**Oxaliplatin versus untreated human SW620 colorectal cancer cells carrying control siRNA**

SW620 metastatic colorectal cancer cells carrying a scrambled control siRNA were treated with oxaliplatin or left untreated, and whole-cell proteomes were compared. Oxaliplatin is a platinum chemotherapy drug used in colorectal cancer. It crosslinks DNA and is also known to trigger ribosome biogenesis stress in the nucleolus.

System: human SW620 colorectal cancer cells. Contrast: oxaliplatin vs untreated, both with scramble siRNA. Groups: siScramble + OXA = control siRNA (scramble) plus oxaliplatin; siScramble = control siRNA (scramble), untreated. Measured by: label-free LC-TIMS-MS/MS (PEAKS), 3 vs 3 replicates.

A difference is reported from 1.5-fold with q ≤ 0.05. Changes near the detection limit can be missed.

Of 2329 proteins compared, 168 were higher and 241 lower in “siScramble + OXA” than in “siScramble”.

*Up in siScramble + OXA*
DNA dC->dU-editing enzyme APOBEC-3B (APOBEC3B) | 17x
Periplakin (PPL) | 17x
RNA-binding protein 12B (RBM12B) | 13x
Kinesin-like protein KIF23 (KIF23) | 11x
E3 ubiquitin-protein ligase RBBP6 (RBBP6) | 11x
YTH domain-containing protein 1 (YTHDC1) | 10x
Zinc finger MYM-type protein 3 (ZMYM3) | 9.4x
Cell growth-regulating nucleolar protein (LYAR) | 8.7x
Chromobox protein homolog 5 (CBX5) | 7.9x
Alpha-ketoglutarate dehydrogenase component 4 (KGD4) | 7.6x
FAD-linked sulfhydryl oxidase ALR (GFER) | 7.3x
Nipped-B-like protein (NIPBL) | 7.3x
Mitochondrial genome maintenance exonuclease 1 (MGME1) | 7.2x
Transcriptional repressor p66-alpha (GATAD2A) | 7x
Zinc finger CCCH domain-containing protein 18 (ZC3H18) | 7x
Calumenin (CALU) | 6.7x
Acyl carrier protein, mitochondrial (NDUFAB1) | 6.7x
ATP synthase peripheral stalk subunit F6, mitochondrial (ATP5PF) | 6.6x
Adenylate kinase 4, mitochondrial (AK4) | 6.5x
Histone deacetylase complex subunit SAP18 (SAP18) | 6x
Leucine--tRNA ligase, mitochondrial (LARS2) | 5.9x
Inner centromere protein (INCENP) | 5.8x
U4/U6 small nuclear ribonucleoprotein Prp4 (PRPF4) | 5.7x
Acyl-coenzyme A thioesterase 9, mitochondrial (ACOT9) | 5.4x
Targeting protein for Xklp2 (TPX2) | 5.4x
Peroxisomal acyl-coenzyme A oxidase 1 (ACOX1) | 5.3x
Carnitine O-acetyltransferase (CRAT) | 5.2x
Annexin A1 (ANXA1) | 5.2x
Outer mitochondrial transmembrane helix translocase (ATAD1) | 5.2x
Electrogenic aspartate/glutamate antiporter SLC25A12, mitochondrial (SLC25A12) | 5.1x
Protein ITPRID2 (ITPRID2) | 5.1x
DBIRD complex subunit ZNF326 (ZNF326) | 5x
PC4 and SFRS1-interacting protein (PSIP1) | 4.8x
Prenylcysteine oxidase 1 (PCYOX1) | 4.8x
Vesicular integral-membrane protein VIP36 (LMAN2) | 4.7x
Aurora kinase B (AURKB) | 4.7x
Pre-mRNA-splicing factor RBM22 (RBM22) | 4.7x
Extended synaptotagmin-2 (ESYT2) | 4.6x
U1 small nuclear ribonucleoprotein 70 kDa (SNRNP70) | 4.6x
Isocitrate dehydrogenase [NAD] subunit alpha, mitochondrial (IDH3A) | 4.5x
Acyl-coenzyme A thioesterase 1 (ACOT1) | 4.3x
Peptidyl-prolyl cis-trans isomerase FKBP10 (FKBP10) | 4.3x
SWI/SNF complex subunit SMARCC2 (SMARCC2) | 4.1x
U3 small nucleolar RNA-interacting protein 2 (RRP9) | 4x
Dolichol-phosphate mannosyltransferase subunit 1 (DPM1) | 4x
Transformer-2 protein homolog alpha (TRA2A) | 3.9x
Death-inducer obliterator 1 (DIDO1) | 3.9x
Aldehyde dehydrogenase family 3 member A2 (ALDH3A2) | 3.7x
Armadillo repeat-containing protein 10 (ARMC10) | 3.6x
Transmembrane 9 superfamily member 4 (TM9SF4) | 3.6x
DNA topoisomerase 1 (TOP1) | 3.5x
2,4-dienoyl-CoA reductase [(3E)-enoyl-CoA-producing], mitochondrial (DECR1) | 3.5x
3-ketoacyl-CoA thiolase, mitochondrial (ACAA2) | 3.5x
Serine/arginine repetitive matrix protein 1 (SRRM1) | 3.4x
H/ACA ribonucleoprotein complex subunit DKC1 (DKC1) | 3.4x
Ephrin type-A receptor 2 (EPHA2) | 3.4x
Adenosine 5'-monophosphoramidase HINT2 (HINT2) | 3.3x
Nuclear receptor coactivator 5 (NCOA5) | 3.3x
Sterol O-acyltransferase 1 (SOAT1) | 3.3x
2-oxoglutarate dehydrogenase complex component E1 (OGDH) | 3.3x
TP53-binding protein 1 (TP53BP1) | 3.3x
4-hydroxyphenylpyruvate dioxygenase-like protein (HPDL) | 3.2x
RNA-binding protein 8A (RBM8A) | 3.2x
Heme oxygenase 2 (HMOX2) | 3.2x
RNA-binding protein 15 (RBM15) | 3.2x
Calcium homeostasis endoplasmic reticulum protein (CHERP) | 3.2x
PAT complex subunit CCDC47 (CCDC47) | 3.1x
Mediator of DNA damage checkpoint protein 1 (MDC1) | 3.1x
Isocitrate dehydrogenase [NAD] subunit beta, mitochondrial (IDH3B) | 3.1x
Translocation protein SEC63 homolog (SEC63) | 3.1x
Nucleobindin-2 (NUCB2) | 3x
Tyrosine-protein kinase BAZ1B (BAZ1B) | 2.9x
Thiol S-methyltransferase TMT1B (TMT1B) | 2.9x
Small ribosomal subunit protein mS35 (MRPS35) | 2.9x
Mitochondrial import inner membrane translocase subunit Tim8 A (TIMM8A) | 2.9x
GTP:AMP phosphotransferase AK3, mitochondrial (AK3) | 2.9x
Zinc finger protein 638 (ZNF638) | 2.8x
Pyruvate dehydrogenase E1 component subunit alpha, somatic form, mitochondrial (PDHA1) | 2.8x
RNA-binding protein 25 (RBM25) | 2.8x
Tyrosine--tRNA ligase, mitochondrial (YARS2) | 2.7x
Single-stranded DNA-binding protein, mitochondrial (SSBP1) | 2.7x
NADPH:adrenodoxin oxidoreductase, mitochondrial (FDXR) | 2.7x
Nucleoporin p54 (NUP54) | 2.7x
Neuroblast differentiation-associated protein AHNAK (AHNAK) | 2.7x
Mitotic interactor and substrate of PLK1 (MISP) | 2.7x
Myoferlin (MYOF) | 2.6x
Mitochondrial import receptor subunit TOM22 homolog (TOMM22) | 2.6x
ERO1-like protein alpha (ERO1A) | 2.6x
Cathepsin B (CTSB) | 2.6x
Reticulocalbin-1 (RCN1) | 2.6x
Serpin H1 (SERPINH1) | 2.6x
Cytochrome b5 type B (CYB5B) | 2.5x
Hexokinase-1 (HK1) | 2.5x
Serrate RNA effector molecule homolog (SRRT) | 2.4x
Lysosome-associated membrane glycoprotein 2 (LAMP2) | 2.4x
DnaJ homolog subfamily C member 11 (DNAJC11) | 2.3x
Heterogeneous nuclear ribonucleoprotein H3 (HNRNPH3) | 2.3x
Heterogeneous nuclear ribonucleoprotein A3 (HNRNPA3) | 2.3x
Tyrosine-protein phosphatase non-receptor type 1 (PTPN1) | 2.3x
Dynamin-like GTPase OPA1, mitochondrial (OPA1) | 2.3x
Cytochrome c oxidase subunit 4 isoform 1, mitochondrial (COX4I1) | 2.3x
SNW domain-containing protein 1 (SNW1) | 2.3x
Apoptotic chromatin condensation inducer in the nucleus (ACIN1) | 2.3x
Gamma-glutamyl hydrolase (GGH) | 2.2x
Pre-mRNA-splicing factor SPF27 (BCAS2) | 2.2x
Transmembrane protein 43 (TMEM43) | 2.2x
Heterogeneous nuclear ribonucleoprotein H2 (HNRNPH2) | 2.2x
Mitochondrial import inner membrane translocase subunit Tim9 (TIMM9) | 2.2x
Transmembrane emp24 domain-containing protein 10 (TMED10) | 2.2x
Oxygen-dependent coproporphyrinogen-III oxidase, mitochondrial (CPOX) | 2.2x
Lamin-B2 (LMNB2) | 2.2x
Nucleoprotein TPR (TPR) | 2.1x
H/ACA ribonucleoprotein complex subunit 1 (GAR1) | 2.1x
Sphingosine-1-phosphate lyase 1 (SGPL1) | 2.1x
Ubiquitin carboxyl-terminal hydrolase 39 (USP39) | 2.1x
Luc7-like protein 3 (LUC7L3) | 2.1x
E3 SUMO-protein ligase RanBP2 (RANBP2) | 2.1x
Small nuclear ribonucleoprotein Sm D2 (SNRPD2) | 2.1x
Transcription factor A, mitochondrial (TFAM) | 2.1x
Succinate--CoA ligase [ADP/GDP-forming] subunit alpha, mitochondrial (SUCLG1) | 2.1x
Bcl-2-associated transcription factor 1 (BCLAF1) | 2x
Elongation factor Tu, mitochondrial (TUFM) | 2x
NADH-ubiquinone oxidoreductase 75 kDa subunit, mitochondrial (NDUFS1) | 2x
ATP-binding cassette sub-family D member 3 (ABCD3) | 2x
Nuclear pore complex protein Nup155 (NUP155) | 2x
Isochorismatase domain-containing protein 2 (ISOC2) | 2x
Sec1 family domain-containing protein 1 (SCFD1) | 2x
DNA topoisomerase 2-alpha (TOP2A) | 2x
Thyroid hormone receptor-associated protein 3 (THRAP3) | 2x
Glycerol-3-phosphate dehydrogenase, mitochondrial (GPD2) | 1.9x
Nuclear mitotic apparatus protein 1 (NUMA1) | 1.9x
Enhancer of mRNA-decapping protein 4 (EDC4) | 1.9x
Splicing factor 3B subunit 2 (SF3B2) | 1.9x
Serine/arginine-rich splicing factor 3 (SRSF3) | 1.9x
Very long-chain specific acyl-CoA dehydrogenase, mitochondrial (ACADVL) | 1.9x
Extended synaptotagmin-1 (ESYT1) | 1.9x
Carnitine O-palmitoyltransferase 1, liver isoform (CPT1A) | 1.9x
Glutamate dehydrogenase 1, mitochondrial (GLUD1) | 1.9x
Cell division cycle and apoptosis regulator protein 1 (CCAR1) | 1.9x
Splicing factor 3B subunit 1 (SF3B1) | 1.9x
Serine/arginine-rich splicing factor 7 (SRSF7) | 1.8x
ATP synthase peripheral stalk subunit d, mitochondrial (ATP5PD) | 1.8x
Prelamin-A/C (LMNA) | 1.8x
Signal recognition particle receptor subunit beta (SRPRB) | 1.8x
Proline-, glutamic acid- and leucine-rich protein 1 (PELP1) | 1.8x
Spectrin alpha chain, non-erythrocytic 1 (SPTAN1) | 1.8x
Transformer-2 protein homolog beta (TRA2B) | 1.8x
Cytochrome c oxidase subunit 5B, mitochondrial (COX5B) | 1.8x
Dihydrolipoyl dehydrogenase, mitochondrial (DLD) | 1.8x
U2 snRNP-associated SURP motif-containing protein (U2SURP) | 1.8x
Sarcoplasmic/endoplasmic reticulum calcium ATPase 2 (ATP2A2) | 1.8x
Splicing factor U2AF 35 kDa subunit (U2AF1) | 1.8x
Splicing factor 3A subunit 1 (SF3A1) | 1.7x
Small nuclear ribonucleoprotein-associated protein N (SNRPN) | 1.7x
Heterogeneous nuclear ribonucleoprotein U-like protein 1 (HNRNPUL1) | 1.7x
MICOS complex subunit MIC60 (IMMT) | 1.7x
Calnexin (CANX) | 1.7x
NAD(P) transhydrogenase, mitochondrial (NNT) | 1.7x
3-hydroxyacyl-CoA dehydrogenase type-2 (HSD17B10) | 1.7x
Splicing factor 3A subunit 3 (SF3A3) | 1.6x
Heterogeneous nuclear ribonucleoprotein A/B (HNRNPAB) | 1.6x
Mitochondrial import receptor subunit TOM70 (TOMM70) | 1.6x
Small nuclear ribonucleoprotein Sm D3 (SNRPD3) | 1.6x
Lamin-B1 (LMNB1) | 1.5x
Thioredoxin domain-containing protein 5 (TXNDC5) | 1.5x
ATP-dependent RNA helicase A (DHX9) | 1.5x
Calreticulin (CALR) | 1.5x
Dolichyl-diphosphooligosaccharide--protein glycosyltransferase subunit 1 (RPN1) | 1.5x

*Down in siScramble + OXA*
Ribosomal L1 domain-containing protein 1 (RSL1D1) | 74x
Guanine nucleotide-binding protein-like 3 (GNL3) | 34x
Dynein axonemal assembly factor 5 (DNAAF5) | 24x
Small subunit processome component 20 homolog (UTP20) | 22x
Nucleolar protein 6 (NOL6) | 21x
Inverted formin-2 (INF2) | 18x
KRR1 small subunit processome component homolog (KRR1) | 18x
Small ribosomal subunit protein eS6 (RPS6) | 17x
CD81 antigen (CD81) | 17x
Paladin (PALD1) | 14x
Ribosome biogenesis protein BOP1 (BOP1) | 14x
Large ribosomal subunit protein uL23 (RPL23A) | 13x
pre-rRNA 2'-O-ribose RNA methyltransferase FTSJ3 (FTSJ3) | 12x
U3 small nucleolar RNA-associated protein 14 homolog A (UTP14A) | 12x
Mini-chromosome maintenance complex-binding protein (MCMBP) | 12x
Plastin-1 (PLS1) | 11x
DNA polymerase alpha catalytic subunit (POLA1) | 10x
eIF5-mimic protein 2 (BZW1) | 10x
Proteasome adapter and scaffold protein ECM29 (ECPAS) | 10x
Large ribosomal subunit protein eL31 (RPL31) | 8.7x
Large ribosomal subunit protein uL15 (RPL27A) | 8.6x
ATP-dependent 6-phosphofructokinase, liver type (PFKL) | 8.3x
Septin-9 (SEPTIN9) | 8.1x
RRP12-like protein (RRP12) | 8.1x
tRNA (adenine(58)-N(1))-methyltransferase catalytic subunit TRMT61A (TRMT61A) | 8x
Sedoheptulokinase (SHPK) | 7.9x
Tether containing UBX domain for GLUT4 (ASPSCR1) | 7.9x
5'-nucleotidase domain-containing protein 1 (NT5DC1) | 7.6x
Large ribosomal subunit protein uL29 (RPL35) | 7.4x
Eukaryotic peptide chain release factor subunit 1 (ETF1) | 7.3x
DNA polymerase delta catalytic subunit (POLD1) | 6.8x
Large ribosomal subunit protein eL19 (RPL19) | 6.6x
Adenylosuccinate lyase (ADSL) | 6.6x
Rab3 GTPase-activating protein non-catalytic subunit (RAB3GAP2) | 6.5x
Small ribosomal subunit protein eS28 (RPS28) | 6.5x
Small ribosomal subunit protein uS3 (RPS3) | 6.4x
Ubiquitin carboxyl-terminal hydrolase 22 (USP22) | 6.3x
Ribosomal RNA small subunit methyltransferase NEP1 (EMG1) | 6.2x
Ribonucleoside-diphosphate reductase large subunit (RRM1) | 5.8x
LIM and SH3 domain protein 1 (LASP1) | 5.8x
Pre-rRNA-processing protein TSR1 homolog (TSR1) | 5.7x
GDP-mannose 4,6 dehydratase (GMDS) | 5.7x
COP9 signalosome complex subunit 3 (COPS3) | 5.6x
6-phosphogluconolactonase (PGLS) | 5.5x
Fatty acid synthase (FASN) | 5.4x
Something about silencing protein 10 (UTP3) | 5.2x
Thimet oligopeptidase (THOP1) | 5.1x
Small ribosomal subunit protein eS24 (RPS24) | 5x
Suppressor of SWI4 1 homolog (PPAN) | 4.9x
Small ribosomal subunit protein eS8 (RPS8) | 4.8x
Ataxin-10 (ATXN10) | 4.7x
Transcription factor BTF3 (BTF3) | 4.7x
Small ribosomal subunit protein uS13 (RPS18) | 4.7x
Small ribosomal subunit protein eS19 (RPS19) | 4.6x
Small ribosomal subunit protein uS5 (RPS2) | 4.5x
Small ribosomal subunit protein uS9 (RPS16) | 4.4x
Tubulin alpha-4A chain (TUBA4A) | 4.4x
Acylamino-acid-releasing enzyme (APEH) | 4.4x
Small ribosomal subunit protein eS4, X isoform (RPS4X) | 4.3x
Fructose-2,6-bisphosphatase TIGAR (TIGAR) | 4.3x
Proteasome subunit beta type-7 (PSMB7) | 4.2x
Proteasome activator complex subunit 3 (PSME3) | 4.2x
Nascent polypeptide-associated complex subunit alpha, muscle-specific form (NACA) | 4.2x
Tripeptidyl-peptidase 2 (TPP2) | 4.1x
Multifunctional methyltransferase subunit TRM112-like protein (TRMT112) | 4.1x
Large ribosomal subunit protein uL1 (RPL10A) | 4x
Large ribosomal subunit protein uL16 (RPL10) | 4x
Small ribosomal subunit protein eS1 (RPS3A) | 4x
Stathmin (STMN1) | 4x
Small ribosomal subunit protein uS7 (RPS5) | 3.9x
Large ribosomal subunit protein eL38 (RPL38) | 3.9x
Large ribosomal subunit protein uL2 (RPL8) | 3.9x
Large ribosomal subunit protein uL4 (RPL4) | 3.8x
Large ribosomal subunit protein uL30 (RPL7) | 3.7x
Large ribosomal subunit protein uL6 (RPL9) | 3.7x
Small ribosomal subunit protein uS15 (RPS13) | 3.7x
Pyridoxal kinase (PDXK) | 3.6x
Large ribosomal subunit protein eL13 (RPL13) | 3.6x
ATP-dependent 6-phosphofructokinase, platelet type (PFKP) | 3.6x
Large ribosomal subunit protein eL28 (RPL28) | 3.6x
Anamorsin (CIAPIN1) | 3.5x
Cyclin-dependent kinase 6 (CDK6) | 3.5x
S-adenosylmethionine synthase isoform type-2 (MAT2A) | 3.5x
Large ribosomal subunit protein eL18 (RPL18) | 3.5x
DNA (cytosine-5)-methyltransferase 1 (DNMT1) | 3.5x
Large ribosomal subunit protein eL8 (RPL7A) | 3.4x
Adenylosuccinate synthetase isozyme 2 (ADSS2) | 3.4x
Destrin (DSTN) | 3.3x
Small ribosomal subunit protein uS17 (RPS11) | 3.3x
Ribose-phosphate pyrophosphokinase 2 (PRPS2) | 3.3x
Small ribosomal subunit protein RACK1 (RACK1) | 3.3x
ATP-binding cassette sub-family F member 2 (ABCF2) | 3.3x
Small ribosomal subunit protein eS21 (RPS21) | 3.2x
CTP synthase 1 (CTPS1) | 3.2x
Trifunctional purine biosynthetic protein adenosine-3 (GART) | 3.2x
Leukotriene A-4 hydrolase (LTA4H) | 3.1x
Large ribosomal subunit protein eL21 (RPL21) | 3.1x
Large ribosomal subunit protein eL6 (RPL6) | 3.1x
Small ribosomal subunit protein eS26 (RPS26) | 3.1x
Small ribosomal subunit protein uS8 (RPS15A) | 3.1x
Small ribosomal subunit protein eS10 (RPS10) | 3x
Small ribosomal subunit protein uS2 (RPSA) | 3x
Large ribosomal subunit protein uL22 (RPL17) | 2.9x
Tensin-3 (TNS3) | 2.9x
Cold shock domain-containing protein E1 (CSDE1) | 2.9x
Small ribosomal subunit protein eS12 (RPS12) | 2.9x
Adenine phosphoribosyltransferase (APRT) | 2.9x
L-lactate dehydrogenase B chain (LDHB) | 2.9x
Small ribosomal subunit protein eS7 (RPS7) | 2.9x
Acyl-CoA-binding protein (DBI) | 2.8x
Plastin-3 (PLS3) | 2.8x
Small ribosomal subunit protein eS25 (RPS25) | 2.8x
WD repeat-containing protein 1 (WDR1) | 2.7x
S-formylglutathione hydrolase (ESD) | 2.7x
Stalled ribosome sensor GCN1 (GCN1) | 2.7x
L-lactate dehydrogenase A chain (LDHA) | 2.6x
F-actin-capping protein subunit beta (CAPZB) | 2.6x
Transketolase (TKT) | 2.5x
14-3-3 protein zeta/delta (YWHAZ) | 2.5x
Zinc phosphodiesterase ELAC protein 2 (ELAC2) | 2.5x
COP9 signalosome complex subunit 4 (COPS4) | 2.5x
Large ribosomal subunit protein uL14 (RPL23) | 2.5x
Catenin beta-1 (CTNNB1) | 2.4x
Prothymosin alpha (PTMA) | 2.4x
Coatomer subunit delta (ARCN1) | 2.4x
Heat shock protein HSP 90-beta (HSP90AB1) | 2.4x
Protein CutA (CUTA) | 2.4x
Caprin-1 (CAPRIN1) | 2.4x
Elongation factor 1-delta (EEF1D) | 2.4x
Eukaryotic translation initiation factor 4 gamma 1 (EIF4G1) | 2.4x
DNA replication licensing factor MCM5 (MCM5) | 2.4x
14-3-3 protein theta (YWHAQ) | 2.3x
C-1-tetrahydrofolate synthase, cytoplasmic (MTHFD1) | 2.3x
Catenin delta-1 (CTNND1) | 2.3x
Large ribosomal subunit protein eL30 (RPL30) | 2.3x
Glucose-6-phosphate isomerase (GPI) | 2.3x
Large ribosomal subunit protein eL32 (RPL32) | 2.3x
DNA replication licensing factor MCM7 (MCM7) | 2.3x
Glutathione synthetase (GSS) | 2.3x
Small ribosomal subunit protein uS10 (RPS20) | 2.3x
Phosphoserine aminotransferase (PSAT1) | 2.3x
T-complex protein 1 subunit theta (CCT8) | 2.3x
Valine--tRNA ligase (VARS1) | 2.3x
Poly(rC)-binding protein 1 (PCBP1) | 2.2x
Large ribosomal subunit protein uL3 (RPL3) | 2.2x
Sorbitol dehydrogenase (SORD) | 2.2x
Ubiquitin carboxyl-terminal hydrolase 5 (USP5) | 2.2x
Ornithine aminotransferase, mitochondrial (OAT) | 2.2x
Moesin (MSN) | 2.1x
Fructose-bisphosphate aldolase A (ALDOA) | 2.1x
Activator of 90 kDa heat shock protein ATPase homolog 1 (AHSA1) | 2.1x
Thymosin beta-4 (TMSB4X) | 2.1x
E3 ubiquitin-protein ligase HUWE1 (HUWE1) | 2.1x
Importin-4 (IPO4) | 2.1x
DNA replication licensing factor MCM3 (MCM3) | 2.1x
Large ribosomal subunit protein eL15 (RPL15) | 2.1x
Large ribosomal subunit protein uL18 (RPL5) | 2.1x
Histone H4 (H4C1) | 2.1x
Transportin-1 (TNPO1) | 2x
Puromycin-sensitive aminopeptidase (NPEPPS) | 2x
Programmed cell death 6-interacting protein (PDCD6IP) | 2x
Bifunctional phosphoribosylaminoimidazole carboxylase/phosphoribosylaminoimidazole succinocarboxamide synthetase (PAICS) | 2x
Ribonuclease inhibitor (RNH1) | 2x
DNA replication licensing factor MCM4 (MCM4) | 2x
Calcyclin-binding protein (CACYBP) | 2x
Lysine--tRNA ligase (KARS1) | 2x
Myotrophin (MTPN) | 2x
Glyceraldehyde-3-phosphate dehydrogenase (GAPDH) | 2x
Thymosin beta-10 (TMSB10) | 2x
Eukaryotic translation initiation factor 5A-1 (EIF5A) | 1.9x
Talin-1 (TLN1) | 1.9x
Leukocyte elastase inhibitor (SERPINB1) | 1.9x
Small ribosomal subunit protein eS17 (RPS17) | 1.9x
Heat shock protein HSP 90-alpha (HSP90AA1) | 1.9x
Poly(rC)-binding protein 2 (PCBP2) | 1.9x
Purine nucleoside phosphorylase (PNP) | 1.9x
Spermidine synthase (SRM) | 1.9x
Staphylococcal nuclease domain-containing protein 1 (SND1) | 1.9x
Parkinson disease protein 7 (PARK7) | 1.9x
Elongation factor 2 (EEF2) | 1.8x
Adenosylhomocysteinase (AHCY) | 1.8x
Coatomer subunit gamma-1 (COPG1) | 1.8x
14-3-3 protein epsilon (YWHAE) | 1.8x
Bifunctional purine biosynthesis protein ATIC (ATIC) | 1.8x
Vinculin (VCL) | 1.8x
Nuclear autoantigenic sperm protein (NASP) | 1.8x
Importin subunit alpha-1 (KPNA2) | 1.7x
X-ray repair cross-complementing protein 5 (XRCC5) | 1.7x
Cullin-associated NEDD8-dissociated protein 1 (CAND1) | 1.7x
ATP-citrate synthase (ACLY) | 1.7x
Pyruvate kinase PKM (PKM) | 1.7x
Cytoplasmic dynein 1 heavy chain 1 (DYNC1H1) | 1.7x
Ubiquitin-like modifier-activating enzyme 1 (UBA1) | 1.6x
Profilin-1 (PFN1) | 1.6x
Plectin (PLEC) | 1.6x
T-complex protein 1 subunit delta (CCT4) | 1.6x
T-complex protein 1 subunit zeta (CCT6A) | 1.6x
Rab GDP dissociation inhibitor beta (GDI2) | 1.6x
Proliferation-associated protein 2G4 (PA2G4) | 1.6x
Protein RCC2 (RCC2) | 1.6x
Alpha-actinin-1 (ACTN1) | 1.6x
X-ray repair cross-complementing protein 6 (XRCC6) | 1.6x
T-complex protein 1 subunit epsilon (CCT5) | 1.6x

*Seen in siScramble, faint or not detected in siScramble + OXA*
Myb-binding protein 1A (MYBBP1A) | 3/3 replicates
eIF5-mimic protein 1 (BZW2) | 3/3 replicates
Endothelial differentiation-related factor 1 (EDF1) | 3/3 replicates
Protein RRP5 homolog (PDCD11) | 3/3 replicates
Ribosome biogenesis protein BMS1 homolog (BMS1) | 3/3 replicates
Probable ATP-dependent RNA helicase DDX56 (DDX56) | 3/3 replicates
Ribosomal protein uL30-like (RPL7L1) | 3/3 replicates
SUMO-conjugating enzyme UBC9 (UBE2I) | 3/3 replicates
Ethanolamine-phosphate cytidylyltransferase (PCYT2) | 3/3 replicates
Probable rRNA-processing protein EBP2 (EBNA1BP2) | 3/3 replicates
AP-3 complex subunit beta-1 (AP3B1) | 3/3 replicates
BAR/IMD domain-containing adapter protein 2 (BAIAP2) | 3/3 replicates
RNA 3'-terminal phosphate cyclase-like protein (RCL1) | 3/3 replicates
Deoxynucleotidyltransferase terminal-interacting protein 2 (DNTTIP2) | 3/3 replicates
Nucleolar complex protein 4 homolog (NOC4L) | 3/3 replicates
Nucleolar protein 16 (NOP16) | 3/3 replicates
Bystin (BYSL) | 3/3 replicates
Hydroxymethylglutaryl-CoA synthase, cytoplasmic (HMGCS1) | 3/3 replicates
Large ribosomal subunit protein eL29 (RPL29) | 3/3 replicates
Chaperone Ric-8A (RIC8A) | 3/3 replicates
Breast cancer anti-estrogen resistance protein 1 (BCAR1) | 3/3 replicates
Nucleolar protein 9 (NOP9) | 3/3 replicates
ATP-dependent RNA helicase DHX29 (DHX29) | 3/3 replicates
Solute carrier family 12 member 7 (SLC12A7) | 3/3 replicates
Translation initiation factor eIF2 assembly protein (CDC123) | 3/3 replicates
NudC domain-containing protein 1 (NUDCD1) | 3/3 replicates
MKI67 FHA domain-interacting nucleolar phosphoprotein (NIFK) | 3/3 replicates
Serine/threonine-protein kinase 26 (STK26) | 3/3 replicates
Aldehyde dehydrogenase family 16 member A1 (ALDH16A1) | 3/3 replicates
Ras suppressor protein 1 (RSU1) | 3/3 replicates
C-Maf-inducing protein (CMIP) | 3/3 replicates
Pumilio homolog 3 (PUM3) | 3/3 replicates
Coronin-7 (CORO7) | 3/3 replicates
Integrator complex assembly factor BRAT1 (BRAT1) | 3/3 replicates
N-alpha-acetyltransferase 50 (NAA50) | 3/3 replicates
Ethanolamine kinase 1 (ETNK1) | 3/3 replicates
Guanine nucleotide-binding protein-like 3-like protein (GNL3L) | 3/3 replicates
ATP-dependent DNA/RNA helicase DHX36 (DHX36) | 3/3 replicates

Nucleolar ribosome biogenesis factors are among the strongest decreases (RSL1D1, GNL3, UTP20, NOL6, KRR1, BOP1, FTSJ3), and several, such as MYBBP1A, BMS1 and PDCD11, were not detected after treatment. Increases include the DNA cytidine deaminase APOBEC3B and mitotic regulators such as KIF23, INCENP and TPX2. Ribosomal proteins are broadly lower and mitochondrial proteins broadly higher, so part of the list reflects a shift between whole compartments.